**Cuta – Protein CutA in Mus musculus**

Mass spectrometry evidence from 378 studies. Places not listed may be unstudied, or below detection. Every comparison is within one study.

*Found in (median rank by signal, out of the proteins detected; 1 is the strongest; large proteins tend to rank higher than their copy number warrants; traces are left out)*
• mast cells [#47 of 6600 (1 study)]
• ileum [#260 of 6100 (1 study)]
• proximal colon [#270 of 5900 (1 study)]
• distal colon [#320 of 6000 (1 study)]
• intestine [#630 of 7600 (3 studies, 480 to 1700)]
• astrocytes [#840 of 6800 (2 studies, 710 to 970)]
• C2C12 myoblasts [#430 of 1700 (1 study)]
• calvarial osteoblasts [#790 of 4800 (1 study)]
• gastrocnemius muscle [#690 of 3400 (3 studies, 380 to 720)]
• bronchoalveolar lavage fluid [#390 of 1100 (1 study)]
• tibialis anterior muscle [#520 of 1900 (1 study)]
• blood plasma [#600 of 2400 (1 study)]
• 3T3-L1 adipocytes [#710 of 3000 (1 study)]
• aorta [#720 of 2800 (6 studies, 220 to 1800)]
• rectus femoris muscle [#710 of 2700 (1 study)]
• gonadal white adipocytes [#1200 of 7600 (1 study)]
• skeletal muscle [#840 of 3500 (14 studies, middle half 560 to 1600)]
• γδT17 cells [#1100 of 6100 (1 study)]
• soleus muscle [#750 of 2700 (5 studies, 150 to 1600)]
• GT1-7 cells [#940 of 4200 (1 study)]
• jejunum [#1100 of 5400 (3 studies, 580 to 2300)]
• cerebellum [#1200 of 6000 (7 studies, 920 to 3600)]
• spleen [#1400 of 8100 (7 studies, 610 to 2700)]
• CD4+ T cells [#1200 of 6100 (3 studies, 990 to 4400)]
• pancreatic islets [#1200 of 5900 (3 studies, 680 to 2700)]
• subcutaneous white adipose tissue [#1300 of 6100 (3 studies, 720 to 3200)]
• hematopoietic progenitor cells [#1400 of 6600 (1 study)]
• Hoxb8-derived neutrophils [#1100 of 3900 (1 study)]
• cerebrospinal fluid [#830 of 2200 (3 studies, 790 to 1400)]
• stomach [#1600 of 7700 (3 studies, 730 to 4700)]
• heart [#1100 of 3400 (21 studies, middle half 810 to 1600)]
• right ventricle [#1300 of 4900 (3 studies, 470 to 2800)]
• peritoneal macrophages [#1600 of 6800 (1 study)]
• primary myoblasts [#1500 of 6000 (1 study)]
• lens fiber cells [#920 of 2300 (1 study)]
• epididymal white adipose tissue [#1400 of 5500 (4 studies, 1200 to 2700)]
• immortalized bone marrow-derived macrophages [#1100 of 3200 (2 studies, 1000 to 1200)]
• cortex [#1200 of 4200 (3 studies, 900 to 2100)]
• femur [#1500 of 6200 (1 study)]
• pelvis [#1500 of 6100 (1 study)]
• Purkinje cells [#1000 of 2600 (1 study)]
• colon [#1900 of 8800 (3 studies, 950 to 3300)]
• muscle stem cells [#1500 of 5900 (2 studies, 1400 to 1700)]
• neuroblastoma tumor [#1800 of 8200 (2 studies, 1300 to 2300)]
• preosteoclasts [#1500 of 5600 (1 study)]
• Hoxb8 progenitor cells [#1400 of 4800 (1 study)]
• forearm bone [#1700 of 6400 (1 study)]
• peripheral nerve [#1200 of 2900 (1 study)]
• Hoxb8-derived macrophages [#1400 of 4300 (1 study)]
• brain [#1700 of 5900 (26 studies, middle half 1200 to 2500)]
• cerebral cortex [#1800 of 6700 (8 studies, middle half 1500 to 3200)]
• liver [#1600 of 5300 (49 studies, middle half 1100 to 2300)]
• peritoneal mast cells [#1500 of 4700 (1 study)]
• hepatoma cells [#2100 of 8600 (1 study)]
• brain endothelial cells [#1700 of 5500 (3 studies, 1300 to 2100)]
• macrophages [#1700 of 5500 (2 studies)]
• prostate [#1300 of 3100 (2 studies)]
• olfactory bulb [#1400 of 3600 (3 studies, 1100 to 4100)]
• muscle-tendon junction [#1400 of 3400 (1 study)]
• AML cells [#1800 of 5600 (1 study)]
• heart infarct border zone [#1300 of 2900 (1 study)]
• intestinal organoids [#1600 of 4400 (2 studies, 1500 to 1800)]
• skin [#1800 of 5500 (2 studies, 1600 to 2100)]
• left ventricle [#1700 of 4900 (4 studies, 520 to 3400)]
• lung [#2200 of 7400 (8 studies, middle half 1900 to 2900)]
• pluripotent stem cells [#2100 of 7000 (1 study)]
• aortic arch [#1100 of 1900 (2 studies, 910 to 1400)]
• heart left ventricle [#1700 of 4200 (1 study)]
• cecum [#1700 of 4200 (1 study)]
• retina [#1800 of 4500 (6 studies, 1000 to 2700)]
• CT26 cells [#1200 of 2100 (1 study)]
• cortical cultures (Mus musculus with Human alphaherpesvirus 1) [#1700 of 4100 (1 study)]
• brown adipose tissue [#1900 of 5000 (6 studies, 1200 to 2700)]
• retinal progenitor cells [#1900 of 4700 (1 study)]
• hepatocytes [#1700 of 3900 (3 studies, 150 to 3000)]
• pancreas [#2400 of 7400 (2 studies, 2000 to 2800)]
• pericytes [#2000 of 5000 (1 study)]
• Hepa 1-6 cells [#2200 of 6100 (2 studies, 720 to 3600)]
• spinal cord [#1600 of 3500 (3 studies, 1400 to 4400)]
• sciatic nerve [#2300 of 6700 (4 studies, 1600 to 3100)]
• muscle [#1700 of 3500 (1 study)]
• nucleus accumbens [#2100 of 5400 (1 study)]
• microglia [#2200 of 6000 (7 studies, 630 to 3600)]
• hippocampus [#2000 of 4800 (25 studies, middle half 1700 to 2700)]
• quadriceps muscle [#1600 of 2900 (2 studies, 780 to 2400)]
• spermatocytes [#2500 of 7000 (1 study)]
• morula [#1900 of 4300 (2 studies, 630 to 3200)]
• spleen T cells [#1700 of 3300 (1 study)]
• glomerulus [#2400 of 6300 (3 studies, 620 to 2600)]
• cortical cultures [#2000 of 4200 (1 study)]
• granulosa cells [#1700 of 3200 (1 study)]
• embryonic fibroblasts [#2500 of 6400 (13 studies, middle half 1900 to 3400)]
• BV-2 cells [#2600 of 7100 (2 studies, 2100 to 3200)]
• hypothalamus [#2600 of 6700 (4 studies, 940 to 4400)]
• striatum [#2400 of 5700 (5 studies, 1200 to 3700)]
• lung fibroblasts [#2700 of 7100 (1 study)]
• corpus callosum [#2300 of 5100 (2 studies, 1700 to 2900)]
• mammary tumor cells [#1700 of 2800 (2 studies, 1500 to 1900)]
• full-grown oocytes [#1900 of 3400 (1 study)]
• oocytes and preimplantation embryos [#1600 of 2600 (1 study)]
• ovary [#2700 of 6900 (2 studies, 1300 to 4100)]
• NIH-3T3 cells [#2400 of 5300 (6 studies, 1600 to 3500)]
• midbrain [#2300 of 5100 (1 study)]
• diaphragm [#2600 of 6100 (1 study)]
• kidney [#2600 of 6200 (12 studies, middle half 1900 to 3000)]
• IMG microglial cells [#2900 of 7700 (2 studies, 1500 to 4400)]
• CD8+ T cells [#2800 of 7000 (6 studies, 950 to 4500)]
• hippocampal neurons [#3000 of 8000 (1 study)]
• spinal cord stem cell cultures [#3000 of 7700 (1 study)]
• cortical neurons [#2500 of 5500 (3 studies, 780 to 3100)]
• blastocyst [#2300 of 4400 (3 studies, 530 to 3600)]
• round spermatids [#2900 of 7000 (1 study)]
• spermatogonia [#2700 of 5900 (2 studies, 2200 to 3100)]
• forebrain [#2400 of 4700 (2 studies, 1200 to 3500)]
• alveolar macrophages [#2200 of 4000 (1 study)]
• pancreatic epithelial cells [#2600 of 5400 (1 study)]
• frontal cortex [#2600 of 5400 (2 studies, 1400 to 3800)]
• bEnd.3 cells [#2600 of 5300 (2 studies, 1900 to 3400)]
• prefrontal cortex [#2900 of 6300 (2 studies, 2300 to 3600)]
• C2C12 myotubes [#2800 of 5400 (2 studies, 1300 to 4300)]
• splenic red pulp macrophages [#3000 of 6400 (1 study)]
• pancreatic cancer cells [#3200 of 7100 (1 study)]
• AML12 cells [#2300 of 3700 (1 study)]
• tendon [#2300 of 3600 (1 study)]
• dorsal root ganglion [#3600 of 8800 (2 studies, 3200 to 4000)]
• bone marrow pro/pre-B cells [#2500 of 4200 (1 study)]
• T cells [#3200 of 6800 (2 studies, 2100 to 4300)]
• colon epithelial cells [#3000 of 5800 (2 studies, 2500 to 3500)]
• LM3 cells [#3000 of 5800 (1 study)]
• gonadal adipose tissue [#3200 of 6400 (1 study)]
• forepaw [#2400 of 3500 (1 study)]
• testis [#3700 of 8400 (3 studies, 3600 to 5100)]
• lung tumor [#2700 of 4400 (1 study)]
• embryo [#3000 of 5400 (2 studies, 2300 to 3700)]
• glomeruli [#4100 of 9700 (1 study)]
• Ba/F3 cells [#2700 of 4300 (2 studies, 1700 to 3700)]
• left atrium [#3100 of 5500 (1 study)]
• thymus [#3700 of 7900 (2 studies, 2500 to 5000)]
• lung neutrophils [#2600 of 3800 (1 study)]
• calvaria [#2900 of 4600 (1 study)]
• T-cell blasts [#2800 of 4100 (1 study)]
• thalamus [#4100 of 8800 (1 study)]
• liver sinusoidal endothelial cells [#3500 of 6500 (1 study)]
• right atrium [#3300 of 5500 (1 study)]
• embryonic stem cells [#3200 of 5400 (12 studies, middle half 1600 to 3500)]
• small intestine [#3200 of 5200 (1 study)]
• MutuDC cells [#3600 of 6400 (1 study)]
• immortalized macrophages [#3200 of 4900 (1 study)]
• iKras PDAC cells [#3200 of 5100 (1 study)]
• preCFU-E bone marrow progenitors [#3000 of 4400 (1 study)]
• small cell lung cancer cells [#3500 of 5700 (1 study)]
• blood progenitor cells [#4200 of 8300 (1 study)]
• late 1-cell embryo [#3400 of 5200 (2 studies, 3300 to 3400)]
• MII oocytes [#3400 of 5200 (2 studies, 3200 to 3600)]
• LLC cells [#3600 of 5500 (1 study)]
• paw skin [#4200 of 6900 (2 studies, 3900 to 4400)]
• B16 cells [#3800 of 5600 (1 study)]
• large intestine [#4400 of 7300 (1 study)]
• ML-1 cells [#4300 of 7000 (1 study)]
• cytotoxic T cells [#4300 of 6800 (3 studies, 2100 to 4400)]
• fibroblasts [#4800 of 7900 (1 study)]
• B cells [#4800 of 7500 (1 study)]
• anterior presomitic mesoderm [#5200 of 7800 (1 study)]
• posterior presomitic mesoderm [#5300 of 7800 (1 study)]
• somites [#5300 of 7800 (1 study)]

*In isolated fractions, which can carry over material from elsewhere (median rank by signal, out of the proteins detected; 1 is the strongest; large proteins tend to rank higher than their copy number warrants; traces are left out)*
• bone marrow neutrophils, neutrophil extracellular traps [#370 of 4600 (1 study)]
• gonadal white adipocytes, culture medium [#460 of 6900 (1 study)]
• bone marrow neutrophils, neutrophil extracellular traps (Mus musculus with SFTS virus) [#390 of 4200 (1 study)]
• fibroblasts, culture medium [#300 of 1900 (2 studies, 280 to 310)]
• cancer-associated fibroblasts, culture medium [#550 of 3400 (1 study)]
• skeletal muscle, soluble fraction [#760 of 3100 (1 study)]
• brain, mitochondria [#820 of 3100 (1 study)]
• bone marrow, cytoplasm [#1300 of 7300 (1 study)]
• inferior colliculus, synaptosome-enriched P2 fraction [#1100 of 4700 (1 study)]
• mesothelial cells, cytosol [#1200 of 4200 (1 study)]
• cerebral cortex, cytosol [#2100 of 8200 (1 study)]

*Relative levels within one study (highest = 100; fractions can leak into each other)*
• skeletal muscle 100, muscle-tendon junction 52, tendon 26
• BV-2 cells 100, microglia 74
• heart 100, skeletal muscle 96, kidney 58, subcutaneous white adipose tissue 49, down to lung 26
• sciatic nerve 100, dorsal spinal cord 82, dorsal root ganglion 46, paw skin 27
• fractions of 4T1 cells: motile vesicles 100, blebbisomes 26, small extracellular vesicles 21, 2800 g pellet 21, down to large extracellular vesicles 20

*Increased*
• 3T3-L1 adipocytes differentiated in culture; Lactobacillus reuteri lysate vs untreated, day 8 of differentiation: 1.7-fold (n=4)
• whole aorta of Srf-floxed mice treated with tamoxifen; smooth muscle Srf knockout vs Cre-negative control: 1.7-fold (n=6)
• primary B cells from mouse lymph nodes; activated vs naive: quantified only in Activated control (n=3)
• brain of C57BL/6J mice; 4 weeks vs 1 week of age: 1.9-fold (n=9)
• primary hepatocytes isolated from mouse liver, cultured; Lrrc58 siRNA B vs scramble siRNA: 1.5-fold (n=5)
• kidney of adult male C57Bl6 mice; 30% caloric restriction vs ad libitum feeding, both with vehicle: quantified only in restriction + vehicle (n=5)
• distant normal liver tissue of mice with hepatocellular carcinoma; HCC recurrence vs no recurrence: 1.5-fold (n=7)
• mouse NIH-3T3 fibroblasts; valinomycin vs vehicle: 2.1-fold (n=3)
• YFP-high sorted Purkinje neurons of mice; Mfn2 knockout vs control, at 8 weeks: 1.5-fold (n=3)

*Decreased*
• aorta segments of adult male Apoe-/- mice; angiotensin II infusion vs saline: 1.8-fold (n=48)
• aorta segments of adult male Ldlr-/- mice; angiotensin II infusion vs saline: 1.9-fold (n=48)
• aorta of Ldlr-deficient mice; high-fat diet vs regular chow diet, 3 months: 1.6-fold (n=4)
• aorta of Ldlr-deficient mice; high-fat diet vs regular chow diet, 6 months: 1.6-fold (n=4)
• single pre-implantation mouse embryos; FOXO inhibitor vs none, both under mTOR inhibitor for 5 days: 1.7-fold (n=4)
• membrane fraction of bone marrow cells from INR leukemic mice co-cultured with bone marrow endothelial cells; Compound 27 Elovl1 inhibitor (7 days) vs vehicle: 1.8-fold (n=3)
• primary CD4+ T cells from mice transduced with an empty vector; CD3/CD28 activation for 24 h vs non-stimulated, empty vector: 1.8-fold (n=4)
• primary CD4+ T cells from mice transduced with an empty vector; CD3/CD28 activation for 48 h vs non-stimulated, empty vector: 1.9-fold (n=4)
• CD8+ T cells from wild-type mice; CD3/CD28 stimulation for 48 h vs not stimulated, Foxk1 knockout: 2-fold (n=4)
• EpCAM+ colonic epithelial cells sorted from distal colon of C57BL/6 mice; CRM12 C. rodentium-attached cells (6 dpi) vs uninfected: 1.3-fold (n=3)
• mouse embryonic stem cells (E14TG2a) differentiated towards epiblast-like cells; 72 h of epiblast-like cell induction vs untreated: 1.7-fold (n=4)
• epiblast-like cells differentiated for 48 h from mouse J1 embryonic stem cells vs naive mouse J1 embryonic stem cells cultured in 2i/LIF; epiblast-like cells (48 h differentiation) vs naive embryonic stem cells, both wild type: 2-fold (n=3)
• heart tissue of mice; heterozygous Chchd10 mutant knock-in vs wild type: 1.5-fold (n=4)
• kidney of 21-month-old male C57BL/6J mice; young plasma sEV injection vs PBS injection: 1.3-fold (n=4)
• mouse NIH/3T3 fibroblasts; cycloheximide vs control: 2.3-fold (n=4)
• primary hepatocytes isolated from liver of adult male C57BL/6NTac mice and 2D-cultured vs liver of adult male C57BL/6NTac mice; 24 h 2D culture of primary hepatocytes vs whole liver: 3.1-fold (n=8)
• murine T cells; hypoxia vs normoxia, wild type: 1.8-fold (n=4)

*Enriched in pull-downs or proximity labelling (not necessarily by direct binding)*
• streptavidin pull-downs from medial forebrain bundle of adult mice with APEX2 expressed in dopaminergic neurons; APEX2 labeling vs APEX2-negative control: quantified only in MFB APEX2 (n=4)
• streptavidin pull-downs of APEX2-biotinylated proteins from the striatum of adult mice with Anxa1-Cre-targeted dopamine axons; Anxa1-Cre APEX2 pull-down vs Cre-negative control, Lrrk2 G2019S vehicle: 21-fold (n=3)

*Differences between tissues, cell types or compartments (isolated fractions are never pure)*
• extracellular vesicles from mouse 4T1 breast cancer cells; MoVes vs small EVs: 5.3-fold higher (n=3)
• extracellular vesicles from mouse 4T1 breast cancer cells; MoVes vs large EVs: 4.2-fold higher (n=3)
• Mus musculus; brain capillary fraction vs whole brain lysate: 2.5-fold lower (n=4)
• Mus musculus; isolated brain endothelial cells vs full brain tissue: 1.7-fold lower (n=4)
• Mus musculus; dorsal spinal cord vs dorsal root ganglia: 1.8-fold higher (n=6)
• Mus musculus; kidney vs brain: 1.4-fold lower (n=2)
• heart tissue of mice; left atrium vs left ventricle: 1.8-fold lower (n=3)
• mouse neural stem cells; nucleus vs cytosol: 2-fold lower (n=4)
• soleus muscle of mice, dissected into parts; tendon vs central muscle: 3.8-fold lower (n=4)
• soleus muscle of mice, dissected into parts; tendon vs muscle-tendon junction: 2.3-fold lower (n=4)